Title: hlb-1 (Liprin-beta homolog) in Caenorhabditis elegans

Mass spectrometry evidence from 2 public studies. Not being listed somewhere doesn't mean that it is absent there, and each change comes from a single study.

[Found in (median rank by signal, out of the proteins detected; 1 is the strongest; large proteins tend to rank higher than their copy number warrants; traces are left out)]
• young adult [no. 2900 of 4900 (1 study)]
• whole animal [no. 3600 of 6000 (1 study)]

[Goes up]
• ufd-3 mutant vs wild type, in whole Caenorhabditis elegans worms: 1.5x (n=3)